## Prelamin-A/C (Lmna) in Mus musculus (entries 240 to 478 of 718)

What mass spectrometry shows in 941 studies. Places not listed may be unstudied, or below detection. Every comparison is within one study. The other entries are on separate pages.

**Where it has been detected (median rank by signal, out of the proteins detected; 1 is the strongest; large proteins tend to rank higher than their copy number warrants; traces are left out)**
- sperm; no. 440 of 4200 (3 studies, 140 to 570)
- olfactory bulb; no. 410 of 3600 (3 studies, 170 to 520)
- calvaria; no. 460 of 4600 (1 study)
- ventral tegmental area; no. 390 of 3200 (1 study)
- bone marrow neutrophils; no. 430 of 3700 (2 studies, 290 to 570)
- hippocampal CA pyramidal cell layer; no. 430 of 3800 (1 study)
- natural killer cells; no. 480 of 4600 (2 studies, 280 to 690)
- naive CD4+ T cells; no. 430 of 3500 (4 studies, 240 to 1100)
- liver; no. 500 of 4500 (93 studies, middle half 310 to 740)
- cerebral cortex; no. 500 of 4400 (16 studies, middle half 300 to 960)
- thalamus; no. 550 of 5200 (2 studies, 270 to 820)
- CD4+ T cells; no. 630 of 6600 (8 studies, middle half 410 to 2700)
- testis; no. 580 of 5500 (8 studies, middle half 300 to 690)
- monocytic MDSCs; no. 340 of 1900 (1 study)
- cortical cultures; no. 520 of 4200 (1 study)
- brain; no. 570 of 5100 (41 studies, middle half 320 to 710)
- cardiomyocytes; no. 330 of 1600 (4 studies, 160 to 400)
- midbrain; no. 590 of 5100 (1 study)
- motor cortex; no. 380 of 2100 (1 study)
- frontal cortex; no. 620 of 5400 (2 studies, 610 to 620)
- hypothalamus; no. 530 of 3900 (9 studies, middle half 430 to 920)
- cortical cultures (Mus musculus with Human alphaherpesvirus 1); no. 550 of 4100 (1 study)
- pancreatic ductal adenocarcinoma xenograft (Homo sapiens with Mus musculus); no. 480 of 2800 (1 study)
- oocytes; no. 480 of 2800 (6 studies, 160 to 1100)
- activated CD4+ T cells; no. 620 of 4600 (2 studies, 580 to 660)
- cerebellum; no. 540 of 3400 (13 studies, middle half 330 to 900)
- inhibitory forebrain neurons; no. 560 of 3800 (1 study)
- tail tendon; no. 440 of 2300 (1 study)
- intestinal crypt (Paneth cell-enriched); no. 300 of 1000 (1 study)
- neural stem cells; no. 590 of 4000 (3 studies, 330 to 4500)
- retina; no. 540 of 3100 (15 studies, middle half 320 to 1000)
- medial prefrontal cortex; no. 490 of 2400 (1 study)
- cone photoreceptors; no. 340 of 1100 (1 study)
- spinal cord; no. 620 of 3300 (6 studies, 260 to 1100)
- Ba/F3 cells; no. 770 of 4900 (3 studies, 560 to 890)
- hippocampus; no. 710 of 4100 (42 studies, middle half 460 to 880)
- bronchoalveolar lavage fluid; no. 480 of 1900 (2 studies, 250 to 710)
- lens fiber cells; no. 540 of 2300 (1 study)
- tear fluid; no. 410 of 1300 (2 studies, 340 to 480)
- liver endothelial cells; no. 740 of 4100 (1 study)
- intestinal dendritic cells; no. 280 of 580 (1 study)
- neural retina; no. 940 of 6200 (2 studies, 300 to 1600)
- C2C12 myoblasts; no. 500 of 1700 (1 study)
- striatum; no. 870 of 4900 (10 studies, middle half 710 to 1100)
- cortex; no. 570 of 2100 (4 studies, 340 to 1100)
- gastruloids; no. 890 of 5000 (1 study)
- brainstem; no. 900 of 5000 (2 studies, 720 to 1100)
- spinal cord macrophages; no. 1200 of 8400 (1 study)
- primary neurons; no. 1200 of 9200 (1 study)
- Purkinje cells; no. 660 of 2600 (1 study)
- cytotoxic T cells; no. 1100 of 6600 (5 studies, 420 to 1200)
- pluripotent stem cells; no. 1100 of 7000 (1 study)
- rod photoreceptors; no. 440 of 1100 (1 study)
- preCFU-E bone marrow progenitors; no. 930 of 4400 (1 study)
- cortico-hippocampal neurons; no. 860 of 3800 (1 study)
- mixed forebrain culture; no. 830 of 3300 (1 study)
- ascites; no. 570 of 1500 (2 studies, 500 to 640)
- lymph node T cells; no. 1300 of 7000 (1 study)
- CGR8 cells; no. 1200 of 6000 (1 study)
- mini-oocytes; no. 1200 of 6000 (1 study)
- morula; no. 1100 of 4300 (2 studies, 860 to 1300)
- leukemia stem cells; no. 1300 of 6100 (2 studies, 920 to 1600)
- urine; no. 600 of 1300 (2 studies, 380 to 810)
- ventral mesencephalon; no. 630 of 1500 (1 study)
- primary hepatocytes; no. 1200 of 4900 (2 studies, 320 to 2100)
- hippocampal neurons; no. 1500 of 7300 (2 studies, 960 to 1900)
- cortical neurons (Mus musculus with West Nile virus); no. 1200 of 4800 (1 study)
- induced regulatory T cells; no. 1100 of 3800 (1 study)
- cerebrospinal fluid; no. 780 of 1800 (3 studies, 410 to 1400)
- lung neutrophils; no. 1200 of 4000 (2 studies, 41 to 2300)
- cortical neurons; no. 1300 of 5200 (8 studies, middle half 1000 to 1400)
- corpus callosum; no. 1300 of 5100 (2 studies, 1200 to 1500)
- medial forebrain bundle; no. 730 of 1500 (1 study)
- spermatocytes; no. 1600 of 7000 (1 study)
- GT1-7 cells; no. 1200 of 3700 (1 study)
- dentate gyrus; no. 1200 of 3800 (2 studies, 490 to 1900)
- spleen T cells; no. 1100 of 3300 (1 study)
- 8-cell embryo; no. 1300 of 3900 (2 studies, 1200 to 1400)
- preMegE bone marrow progenitors; no. 1300 of 4200 (1 study)
- Th17 cells; no. 1600 of 6000 (1 study)
- embryonic stem cells; no. 1500 of 5000 (24 studies, middle half 840 to 1900)
- late 1-cell embryo; no. 1500 of 5200 (2 studies)
- B cells; no. 1400 of 4700 (2 studies, 340 to 2500)
- naive CD8+ T cells; no. 1400 of 4700 (2 studies, 1200 to 1600)
- blood plasma; no. 720 of 1100 (3 studies, 350 to 1600)
- MII oocytes; no. 1600 of 5200 (3 studies, 1400 to 2400)
- nucleus accumbens; no. 910 of 1700 (4 studies, 820 to 3500)
- CD8+ T cells; no. 1800 of 6700 (12 studies, middle half 650 to 2300)
- full-grown oocytes; no. 1300 of 3200 (2 studies, 1100 to 1500)
- caudate putamen; no. 880 of 1500 (1 study)
- round spermatids; no. 1800 of 6100 (2 studies, 1700 to 2000)
- hippocampal slice culture; no. 1000 of 1800 (1 study)
- reticulocytes; no. 1200 of 2500 (1 study)
- somites; no. 2200 of 7800 (1 study)
- anterior presomitic mesoderm; no. 2300 of 7800 (1 study)
- Th2 cells; no. 2200 of 7200 (2 studies, 910 to 3500)
- late 2-cell embryo; no. 2000 of 5200 (2 studies, 1500 to 2600)
- oocytes and preimplantation embryos; no. 1500 of 2600 (1 study)
- AML cells; no. 2100 of 5600 (1 study)
- 1-cell embryo; no. 1400 of 2500 (1 study)
- fetal liver HSPCs; no. 1800 of 3800 (1 study)
- embryo; no. 2200 of 5400 (2 studies, 1600 to 2800)
- activated B cells; no. 3100 of 7800 (2 studies, 2400 to 3800)
- hippocampal graft (Homo sapiens with Mus musculus); no. 3100 of 7600 (1 study)
- marginal zone B cells; no. 2600 of 4900 (1 study)
- splenic marginal zone B cells; no. 2600 of 4900 (1 study)
- blood myeloid cells; no. 2900 of 6000 (1 study)
- neural progenitor cells; no. 2600 of 4600 (2 studies, 370 to 4800)
- neocortex; no. 2800 of 5100 (1 study)
- hematopoietic progenitor cells; no. 3400 of 6600 (1 study)
- mammary xenograft tumor (Homo sapiens with Mus musculus); no. 3900 of 8100 (1 study)
- blood progenitor cells; no. 4600 of 8300 (1 study)
- head; no. 3900 of 5800 (1 study)
- posterior presomitic mesoderm; no. 5100 of 7400 (1 study)

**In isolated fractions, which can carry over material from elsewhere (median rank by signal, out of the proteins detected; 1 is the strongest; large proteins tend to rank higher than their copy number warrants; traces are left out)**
- liver, nucleus; no. 2 of 2800 (1 study)
- C2C12 cells, nucleus; no. 3 of 5800 (1 study)
- liver, pericentric heterochromatin; no. 4 of 2100 (1 study)
- brain, pericentric heterochromatin; no. 5 of 2800 (1 study)
- forebrain excitatory neurons, nucleus; no. 5 of 2100 (1 study)
- RAW264.7 cells, phagosomes; no. 12 of 2800 (1 study)
- brain, nucleus; no. 10 of 1600 (2 studies, 7 to 13)
- iKras PDAC cells, OOPS organic phase; no. 20 of 2600 (1 study)
- prostate dorsolateral lobe, extracellular matrix; no. 14 of 1200 (1 study)
- tail tendon, soluble fraction; no. 27 of 2600 (1 study)
- iKras PDAC cells, RNA-bound proteins (OOPS interface); no. 28 of 2200 (1 study)
- RAW264.7 cells, culture medium; no. 20 of 680 (1 study)
- C2C12 myotubes, culture medium; no. 27 of 1200 (1 study)
- tail tendon, high salt/SDS extract; no. 27 of 1100 (1 study)
- primary hepatocytes, culture medium; no. 43 of 2900 (1 study)
- brain microvessels, microvascular fragments; no. 81 of 9100 (1 study)
- liver, decellularized extracellular matrix; no. 10 of 140 (1 study)
- gonadal white adipocytes, culture medium; no. 73 of 6900 (1 study)
- pancreatic cancer cells, culture medium; no. 49 of 2800 (1 study)
- urinary bladder, integral membranes; no. 44 of 1800 (1 study)
- lung, insoluble fraction; no. 47 of 2000 (1 study)
- MH-S cells, extracellular vesicles; no. 71 of 4300 (1 study)
- spinal cord, insoluble fraction; no. 71 of 3800 (1 study)
- pancreatic cancer cell lines, culture medium; no. 32 of 650 (1 study)
- early differentiated embryonic stem cells, chromatin; no. 82 of 4200 (1 study)
- lung, soluble fraction; no. 58 of 1900 (1 study)
- lung, nuclear extract; no. 120 of 7400 (1 study)
- astrocytes, culture medium; no. 82 of 3400 (1 study)
- 3T3-J2 fibroblasts, culture medium; no. 50 of 1100 (1 study)
- triceps brachii muscle, myofibrillar fraction; no. 35 of 460 (1 study)
- MC3T3-E1 osteoblasts, extracellular vesicles; no. 43 of 650 (1 study)
- liver, nuclear extract; no. 150 of 6500 (1 study)
- heart, membranes; no. 140 of 4900 (1 study)
- SCLC cells, extracellular vesicles; no. 94 of 2300 (1 study)
- kidney, nuclear extract; no. 170 of 7200 (1 study)
- brain endothelial cells, culture medium; no. 99 of 2000 (1 study)
- cerebral cortex, synaptoneurosomes; no. 210 of 8600 (1 study)
- Renca cells, extracellular vesicles; no. 68 of 840 (1 study)
- embryonic fibroblasts, chromatin gradient fraction 4; no. 100 of 1900 (1 study)
- Matrigel, extracellular matrix; no. 52 of 460 (1 study)
- Melan-a cells, culture medium; no. 71 of 850 (1 study)
- fibroblasts, culture medium; no. 110 of 1900 (2 studies, 96 to 120)
- 4T1 cells, extracellular vesicles; no. 84 of 1100 (1 study)
- primary hepatocytes, insoluble fraction; no. 120 of 2200 (1 study)
- 8661 pancreatic cancer cells, culture medium; no. 140 of 2600 (1 study)
- epiblast stem cells, chromatin; no. 170 of 4000 (1 study)
- heart, decellularized extracellular matrix; no. 140 of 2600 (1 study)
- embryonic stem cells, chromatin; no. 160 of 3400 (6 studies, 100 to 520)
- pancreas, soluble fraction; no. 170 of 4000 (1 study)
- reprogrammed hepatocytes, culture medium; no. 110 of 1700 (1 study)
- skeletal muscle, insoluble fraction; no. 120 of 1800 (1 study)
- Engelbreth-Holm-Swarm sarcoma, extracellular matrix; no. 120 of 1600 (1 study)
- Tm1 cells, culture medium; no. 91 of 940 (1 study)
- embryonic fibroblasts, culture medium; no. 140 of 2300 (2 studies, 64 to 220)
- dermal fibroblasts, extracellular matrix; no. 33 of 110 (1 study)
- 9091 pancreatic cancer cells, culture medium; no. 170 of 2700 (1 study)
- pluripotent stem cells, chromatin; no. 250 of 5600 (1 study)
- pancreas, extracellular matrix-enriched fraction; no. 120 of 1200 (1 study)
- bone marrow neutrophils, neutrophil extracellular traps (Mus musculus with SFTS virus); no. 230 of 4200 (1 study)
- C2C12 cells, cytoplasm; no. 310 of 6900 (1 study)
- Neuro-2a cells, insoluble fraction; no. 110 of 800 (1 study)
- lung, integral membranes; no. 180 of 2200 (1 study)
- J774 macrophages, light membranes; no. 220 of 3100 (1 study)
- liver, extracellular matrix; no. 220 of 2800 (1 study)
- GT1-7 cells, mitochondria; no. 240 of 3400 (1 study)
- embryonic stem cells, nucleus; no. 290 of 4900 (2 studies, 230 to 340)
- dermal fibroblasts, culture medium; no. 95 of 510 (3 studies, 21 to 110)
- RAW264.7 cells, extracellular vesicles; no. 130 of 930 (1 study)
- bone marrow-derived macrophages, culture medium; no. 150 of 1200 (1 study)
- brown adipose tissue, mitochondria; no. 250 of 2900 (2 studies, 69 to 430)
- skeletal muscle, myofibrillar fraction; no. 150 of 1100 (1 study)
- triceps brachii muscle, soluble fraction; no. 130 of 720 (1 study)
- brain, synaptoneurosomes; no. 320 of 4300 (1 study)
- embryonic fibroblasts, chromatin gradient fraction 3; no. 160 of 990 (1 study)
- sciatic nerve, myelin; no. 160 of 1000 (1 study)
- embryonic fibroblasts, chromatin gradient fraction 2; no. 230 of 1900 (1 study)
- MIN6 cells, culture medium; no. 180 of 1100 (1 study)
- heart left ventricle, soluble fraction; no. 340 of 3800 (1 study)
- skeletal muscle, integral membranes; no. 200 of 1100 (1 study)
- dental epithelium, nucleus; no. 270 of 2000 (1 study)
- heart, mitochondria; no. 260 of 1700 (3 studies, 180 to 360)
- hepatocytes, culture medium; no. 260 of 1400 (1 study)
- cancer-associated fibroblasts, culture medium; no. 410 of 3400 (1 study)
- small intestinal epithelial cells, cytosol; no. 500 of 4900 (1 study)
- embryonic stem cells, mitotic chromosomes; no. 400 of 3100 (1 study)
- small intestinal epithelial cells, membranes; no. 580 of 6400 (1 study)
- liver, post-nuclear supernatant; no. 460 of 3800 (1 study)
- leptotene/zygotene spermatocytes, chromatin; no. 310 of 1700 (1 study)
- cortical cultures, culture medium; no. 410 of 2500 (1 study)
- B16-F10 cells, protein aggregates; no. 310 of 1400 (1 study)
- bone marrow, membranes; no. 820 of 8900 (1 study)
- kidney, extracted fraction; no. 420 of 2300 (1 study)
- intestine, integral membranes; no. 400 of 1900 (1 study)
- cerebral cortex, synaptic fraction; no. 370 of 1700 (1 study)
- pachytene/diplotene/diakinesis spermatocytes, chromatin; no. 450 of 2000 (1 study)
- MC38 cells, culture medium; no. 420 of 1800 (1 study)
- gastrocnemius muscle, soluble fraction; no. 680 of 4300 (1 study)
- macrophages, ribosomes; no. 400 of 1400 (1 study)
- skeletal muscle, soluble fraction; no. 590 of 3100 (1 study)
- cortical cultures, culture medium (Mus musculus with Human alphaherpesvirus 1); no. 570 of 2600 (1 study)
- intestinal organoids, mitochondria; no. 600 of 2700 (1 study)
- embryonic fibroblasts, cytoplasm; no. 540 of 2000 (1 study)
- brain and spinal cord, myelin; no. 820 of 4400 (1 study)
- stem cells, chromatin; no. 830 of 4300 (1 study)
- liver, membranes; no. 770 of 3500 (1 study)
- brown adipocytes, mitochondria; no. 750 of 3200 (1 study)
- bone marrow-derived macrophages, phagosomes; no. 600 of 2100 (1 study)
- embryonic stem cells, nuclear extract; no. 840 of 3800 (1 study)
- GT1-7 cells, light organelle pellet; no. 800 of 3500 (1 study)
- E0771 LM2 cells, plasma membrane; no. 870 of 3300 (1 study)
- cortical neuron soma, soma; no. 1200 of 5800 (1 study)
- bone marrow neutrophils, neutrophil extracellular traps; no. 1200 of 4600 (1 study)
- brain endothelial cells, extracellular vesicles; no. 1400 of 4900 (1 study)
- cerebral cortex, synaptosomes; no. 2200 of 8100 (1 study)
- bone marrow, cytoplasm; no. 2400 of 8000 (1 study)

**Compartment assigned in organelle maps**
- nucleus; kidney, liver, tibialis anterior muscle, RAW264.7 cells

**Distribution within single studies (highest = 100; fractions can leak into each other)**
- lung 100, kidney 1, spleen 1
- blastocyst 100, 8-cell embryo 46, morula 42, MII oocytes 37, down to late 1-cell embryo 33
- tendon 100, muscle-tendon junction 36, skeletal muscle 28
- BV-2 cells 100, cultured microglia 43, microglia 35
- large intestine 100, subcutaneous white adipose tissue 87, lung 83, stomach 80, down to bone marrow 14
- paw skin 100, sciatic nerve 62, dorsal root ganglion 36, dorsal spinal cord 8
- fractions of neural stem cells: nucleus 100, whole 66, cytosol 7
- cerebellum 100, olfactory bulb 68, frontal cortex 61, tectum 58, down to striatum 43
- fractions of 4T1 cells: large extracellular vesicles 100, 2800 g pellet 80, blebbisomes 43, small extracellular vesicles 34, down to motile vesicles 12